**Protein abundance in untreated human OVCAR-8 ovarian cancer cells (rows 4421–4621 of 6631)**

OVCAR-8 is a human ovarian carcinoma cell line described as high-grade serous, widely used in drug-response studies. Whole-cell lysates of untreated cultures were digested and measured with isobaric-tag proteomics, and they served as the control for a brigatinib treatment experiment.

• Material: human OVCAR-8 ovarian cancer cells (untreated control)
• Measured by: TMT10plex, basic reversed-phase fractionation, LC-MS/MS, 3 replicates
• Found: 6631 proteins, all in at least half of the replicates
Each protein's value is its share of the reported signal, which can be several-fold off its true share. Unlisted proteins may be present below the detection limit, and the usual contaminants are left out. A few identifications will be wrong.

• ASF1A (Histone chaperone ASF1A): 31 ppm
• MYLK (Myosin light chain kinase, smooth muscle): 31 ppm
• COX19 (Cytochrome c oxidase assembly protein COX19): 31 ppm
• PHF20L1 (PHD finger protein 20-like protein 1): 31 ppm
• RPIA (Ribose-5-phosphate isomerase): 31 ppm
• PRCC (Proline-rich protein PRCC): 31 ppm
• GFM2 (Ribosome-releasing factor 2, mitochondrial): 31 ppm
• AKIRIN2 (Akirin-2): 31 ppm
• CHLSN (Protein cholesin): 31 ppm
• MACO1 (Macoilin): 31 ppm
• RPP38 (Ribonuclease P protein subunit p38): 31 ppm
• ISG15 (Ubiquitin-like protein ISG15): 31 ppm
• FAM221A (Protein FAM221A): 31 ppm
• PYROXD1 (Pyridine nucleotide-disulfide oxidoreductase domain-containing protein 1): 31 ppm
• DCAKD (Dephospho-CoA kinase domain-containing protein): 31 ppm
• IFI35 (Interferon-induced 35 kDa protein): 31 ppm
• MSTO1 (Protein misato homolog 1): 31 ppm
• RBM15B (Putative RNA-binding protein 15B): 31 ppm
• ILRUN (Protein ILRUN): 31 ppm
• ALKBH2 (DNA oxidative demethylase ALKBH2): 31 ppm
• TMED1 (Transmembrane emp24 domain-containing protein 1): 30 ppm
• TMEM230 (Transmembrane protein 230): 30 ppm
• RRN3/RRN3P2 (RNA polymerase I-specific transcription initiation factor RRN3): 30 ppm
• HSP90AB4P (Putative heat shock protein HSP 90-beta 4): 30 ppm
• PCIF1 (mRNA (2'-O-methyladenosine-N(6)-)-methyltransferase): 30 ppm
• GNG11/GNGT1/GNGT2 (Guanine nucleotide-binding protein G(I)/G(S)/G(O) subunit gamma-11): 30 ppm
• SDC1 (Syndecan-1): 30 ppm
• MTHFS (5-formyltetrahydrofolate cyclo-ligase): 30 ppm
• CAPN5 (Calpain-5): 30 ppm
• BID (BH3-interacting domain death agonist): 30 ppm
• ANKRD40CL/ANKRD40 (Putative ANKRD40 C-terminal-like protein): 30 ppm
• SRPK2 (SRSF protein kinase 2): 30 ppm
• HACD2 (Very-long-chain (3R)-3-hydroxyacyl-CoA dehydratase 2): 30 ppm
• PLVAP (Plasmalemma vesicle-associated protein): 30 ppm
• ANKRD54 (Ankyrin repeat domain-containing protein 54): 30 ppm
• TCAF1 (TRPM8 channel-associated factor 1): 30 ppm
• SELENOH (Selenoprotein H): 30 ppm
• PRKACB (cAMP-dependent protein kinase catalytic subunit beta): 30 ppm
• MRPL49 (Large ribosomal subunit protein mL49): 30 ppm
• LRRC14 (Leucine-rich repeat-containing protein 14): 30 ppm
• ARPP19 (cAMP-regulated phosphoprotein 19): 30 ppm
• TRAF7 (E3 ubiquitin-protein ligase TRAF7): 30 ppm
• CD47 (Leukocyte surface antigen CD47): 30 ppm
• ARFRP1 (ADP-ribosylation factor-related protein 1): 30 ppm
• CNOT8 (CCR4-NOT transcription complex subunit 8): 30 ppm
• KCMF1 (E3 ubiquitin-protein ligase KCMF1): 30 ppm
• MTMR3 (Phosphatidylinositol-3,5-bisphosphate 3-phosphatase MTMR3): 30 ppm
• SDF2L1 (Stromal cell-derived factor 2-like protein 1): 30 ppm
• GPR89B/GPR89A (Golgi pH regulator B): 30 ppm
• MCRIP1 (Mapk-regulated corepressor-interacting protein 1): 30 ppm
• SHC1 (SHC-transforming protein 1): 30 ppm
• NDUFA12 (NADH dehydrogenase [ubiquinone] 1 alpha subcomplex subunit 12): 30 ppm
• USE1 (Vesicle transport protein USE1): 30 ppm
• ZNF24 (Zinc finger protein 24): 30 ppm
• EPPK1 (Epiplakin): 30 ppm
• RIDA (2-iminobutanoate/2-iminopropanoate deaminase): 30 ppm
• SLC33A1 (Acetyl-coenzyme A transporter 1): 30 ppm
• ZCCHC17 (Zinc finger CCHC domain-containing protein 17): 30 ppm
• TRNAU1AP (tRNA selenocysteine 1-associated protein 1): 30 ppm
• CMC1 (COX assembly mitochondrial protein homolog): 30 ppm
• ALG11 (GDP-Man:Man(3)GlcNAc(2)-PP-Dol alpha-1,2-mannosyltransferase): 30 ppm
• NSD1 (Histone-lysine N-methyltransferase, H3 lysine-36 specific): 30 ppm
• MTG2 (Mitochondrial ribosome-associated GTPase 2): 30 ppm
• BCAS3 (BCAS3 microtubule associated cell migration factor): 30 ppm
• TMEM205 (Transmembrane protein 205): 29 ppm
• BSDC1 (BSD domain-containing protein 1): 29 ppm
• MRPS33 (Small ribosomal subunit protein mS33): 29 ppm
• EXT2 (Exostosin-2): 29 ppm
• HDDC2 (5'-deoxynucleotidase HDDC2): 29 ppm
• SPIN1/SPIN2A/SPIN2B/… (Spindlin-1): 29 ppm
• PAIP1 (Polyadenylate-binding protein-interacting protein 1): 29 ppm
• RREB1 (Ras-responsive element-binding protein 1): 29 ppm
• CCDC102A (Coiled-coil domain-containing protein 102A): 29 ppm
• MIS18BP1 (Mis18-binding protein 1): 29 ppm
• ADO (2-aminoethanethiol dioxygenase): 29 ppm
• RNF5 (E3 ubiquitin-protein ligase RNF5): 29 ppm
• GNPDA2 (Glucosamine-6-phosphate deaminase 2): 29 ppm
• IFITM3 (Interferon-induced transmembrane protein 3): 29 ppm
• PITPNM1 (Membrane-associated phosphatidylinositol transfer protein 1): 29 ppm
• ICMT (Protein-S-isoprenylcysteine O-methyltransferase): 29 ppm
• INTS4 (Integrator complex subunit 4): 29 ppm
• PIGK (GPI-anchor transamidase): 29 ppm
• PIP4P1 (Type 1 phosphatidylinositol 4,5-bisphosphate 4-phosphatase): 29 ppm
• PANK2 (Pantothenate kinase 2, mitochondrial): 29 ppm
• IQSEC2 (IQ motif and SEC7 domain-containing protein 2): 29 ppm
• ZC3H8 (Zinc finger CCCH domain-containing protein 8): 29 ppm
• PDF (Peptide deformylase, mitochondrial): 29 ppm
• UBE2H (Ubiquitin-conjugating enzyme E2 H): 29 ppm
• FYTTD1 (UAP56-interacting factor): 29 ppm
• SH3RF1 (E3 ubiquitin-protein ligase SH3RF1): 29 ppm
• RIOK3 (Serine/threonine-protein kinase RIO3): 29 ppm
• RPS6KA4 (Ribosomal protein S6 kinase alpha-4): 29 ppm
• CNPY2 (Protein canopy homolog 2): 29 ppm
• BRD1 (Bromodomain-containing protein 1): 29 ppm
• CHCHD5 (Coiled-coil-helix-coiled-coil-helix domain-containing protein 5): 29 ppm
• CHTF8 (Chromosome transmission fidelity protein 8 homolog): 29 ppm
• SNRK (SNF-related serine/threonine-protein kinase): 29 ppm
• PRAME/PRAMEF7/PRAMEF8/… (Melanoma antigen preferentially expressed in tumors): 29 ppm
• NRG1 (Pro-neuregulin-1, membrane-bound isoform): 29 ppm
• DSN1 (Kinetochore-associated protein DSN1 homolog): 29 ppm
• PRKACA (cAMP-dependent protein kinase catalytic subunit alpha): 29 ppm
• SDC2 (Syndecan-2): 29 ppm
• MRPL30 (Large ribosomal subunit protein uL30m): 29 ppm
• ABHD17B (Alpha/beta hydrolase domain-containing protein 17B): 29 ppm
• SMARCAL1 (SWI/SNF-related matrix-associated actin-dependent regulator of chromatin subfamily A-like protein 1): 29 ppm
• LHPP (Phospholysine phosphohistidine inorganic pyrophosphate phosphatase): 29 ppm
• HSDL1 (Inactive hydroxysteroid dehydrogenase-like protein 1): 29 ppm
• ADAMTS1 (A disintegrin and metalloproteinase with thrombospondin motifs 1): 29 ppm
• CXXC1 (CXXC-type zinc finger protein 1): 29 ppm
• CLP1 (Polyribonucleotide 5'-hydroxyl-kinase Clp1): 29 ppm
• GGA1 (ADP-ribosylation factor-binding protein GGA1): 29 ppm
• MIF4GD (MIF4G domain-containing protein): 29 ppm
• MRPL32 (Large ribosomal subunit protein bL32m): 29 ppm
• SIK2 (Serine/threonine-protein kinase SIK2): 29 ppm
• RDH14 (Retinol dehydrogenase 14): 29 ppm
• RASL11B (Ras-like protein family member 11B): 29 ppm
• CIZ1 (Cip1-interacting zinc finger protein): 29 ppm
• SMDT1 (Essential MCU regulator, mitochondrial): 29 ppm
• DHX57 (Putative ATP-dependent RNA helicase DHX57): 29 ppm
• PRNP (Major prion protein): 29 ppm
• CCDC59 (Thyroid transcription factor 1-associated protein 26): 29 ppm
• NFYC (Nuclear transcription factor Y subunit gamma): 29 ppm
• RANBP6 (Ran-binding protein 6): 29 ppm
• PUDP (Pseudouridine-5'-phosphatase): 28 ppm
• CCDC117 (Coiled-coil domain-containing protein 117): 28 ppm
• MRPS6 (Small ribosomal subunit protein bS6m): 28 ppm
• SPIRE1 (Protein spire homolog 1): 28 ppm
• PKMYT1 (Membrane-associated tyrosine- and threonine-specific cdc2-inhibitory kinase): 28 ppm
• RPP25 (Ribonuclease P protein subunit p25): 28 ppm
• ABCC5 (ATP-binding cassette sub-family C member 5): 28 ppm
• MRPL34 (Large ribosomal subunit protein bL34m): 28 ppm
• SLC19A1 (Reduced folate transporter): 28 ppm
• RGL2 (Ral guanine nucleotide dissociation stimulator-like 2): 28 ppm
• ERGIC1 (Endoplasmic reticulum-Golgi intermediate compartment protein 1): 28 ppm
• ARL2BP (ADP-ribosylation factor-like protein 2-binding protein): 28 ppm
• SHARPIN (Sharpin): 28 ppm
• TENT4B (Terminal nucleotidyltransferase 4B): 28 ppm
• TDP2 (Tyrosyl-DNA phosphodiesterase 2): 28 ppm
• METTL2A (tRNA N(3)-cytidine methyltransferase METTL2A): 28 ppm
• BCR (Breakpoint cluster region protein): 28 ppm
• MBD3 (Methyl-CpG-binding domain protein 3): 28 ppm
• ARMH3 (Armadillo-like helical domain-containing protein 3): 28 ppm
• PLEKHF1 (Pleckstrin homology domain-containing family F member 1): 28 ppm
• SELENOS (Selenoprotein S): 28 ppm
• RP9 (Retinitis pigmentosa 9 protein): 28 ppm
• NDUFB6 (NADH dehydrogenase [ubiquinone] 1 beta subcomplex subunit 6): 28 ppm
• SLFN11 (Schlafen family member 11): 28 ppm
• DMAC2 (Distal membrane-arm assembly complex protein 2): 28 ppm
• CXorf38 (Uncharacterized protein CXorf38): 28 ppm
• GPX8 (Probable glutathione peroxidase 8): 28 ppm
• INPP5A (Inositol polyphosphate-5-phosphatase A): 28 ppm
• ALG1L2/ALG1 (Putative glycosyltransferase ALG1L2): 28 ppm
• CLEC16A (Protein CLEC16A): 28 ppm
• MEIOC (Meiosis-specific coiled-coil domain-containing protein MEIOC): 28 ppm
• MSRA (Mitochondrial peptide methionine sulfoxide reductase): 28 ppm
• CTDP1 (RNA polymerase II subunit A C-terminal domain phosphatase): 28 ppm
• CEP78 (Centrosomal protein of 78 kDa): 28 ppm
• TIMP2 (Metalloproteinase inhibitor 2): 28 ppm
• SIX4 (Homeobox protein SIX4): 28 ppm
• MRPL22 (Large ribosomal subunit protein uL22m): 28 ppm
• MRPL48 (Large ribosomal subunit protein mL48): 28 ppm
• RIGI (Antiviral innate immune response receptor RIG-I): 28 ppm
• MED28 (Mediator of RNA polymerase II transcription subunit 28): 28 ppm
• TIMM8B (Mitochondrial import inner membrane translocase subunit Tim8 B): 28 ppm
• SYNGR2 (Synaptogyrin-2): 28 ppm
• EML2 (Echinoderm microtubule-associated protein-like 2): 28 ppm
• CD55 (Complement decay-accelerating factor): 28 ppm
• TCF12 (Transcription factor 12): 28 ppm
• RAD1 (Cell cycle checkpoint protein RAD1): 28 ppm
• TAF5L (TAF5-like RNA polymerase II p300/CBP-associated factor-associated factor 65 kDa subunit 5L): 28 ppm
• ATP5MJ (ATP synthase F(0) complex subunit j, mitochondrial): 28 ppm
• RBX1 (E3 ubiquitin-protein ligase RBX1): 28 ppm
• ITGB1BP1 (Integrin beta-1-binding protein 1): 28 ppm
• RNPC3 (RNA-binding region-containing protein 3): 28 ppm
• HARS2 (Histidine--tRNA ligase, mitochondrial): 28 ppm
• GALNT1/GALNT13 (Polypeptide N-acetylgalactosaminyltransferase 1): 28 ppm
• NFU1 (NFU1 iron-sulfur cluster scaffold homolog, mitochondrial): 28 ppm
• DESI1 (Desumoylating isopeptidase 1): 28 ppm
• AGPAT1 (1-acyl-sn-glycerol-3-phosphate acyltransferase alpha): 28 ppm
• CFAP54 (Cilia- and flagella-associated protein 54): 28 ppm
• CLSPN (Claspin): 28 ppm
• BBX (HMG box transcription factor BBX): 28 ppm
• ATP6V0A4 (V-type proton ATPase 116 kDa subunit a 4): 28 ppm
• SMAD5 (Mothers against decapentaplegic homolog 5): 28 ppm
• KLHL11 (Kelch-like protein 11): 27 ppm
• NT5C (5'(3')-deoxyribonucleotidase, cytosolic type): 27 ppm
• DUSP1 (Dual specificity protein phosphatase 1): 27 ppm
• CRIP1 (Cysteine-rich protein 1): 27 ppm
• B4GALT6/B4GALT5 (Beta-1,4-galactosyltransferase 6): 27 ppm
• SDR39U1 (Epimerase family protein SDR39U1): 27 ppm
• PHC3 (Polyhomeotic-like protein 3): 27 ppm
• TEX30 (Testis-expressed protein 30): 27 ppm
• CNNM4 (Metal transporter CNNM4): 27 ppm
• PPCS (Phosphopantothenate--cysteine ligase): 27 ppm
• RAI1 (Retinoic acid-induced protein 1): 27 ppm
• MPC2 (Mitochondrial pyruvate carrier 2): 27 ppm
• FLAD1 (FAD synthase): 27 ppm
• SUOX (Sulfite oxidase, mitochondrial): 27 ppm
• C8orf82 (UPF0598 protein C8orf82): 27 ppm
• CCNY (Cyclin-Y): 27 ppm
• LPL (Lipoprotein lipase): 27 ppm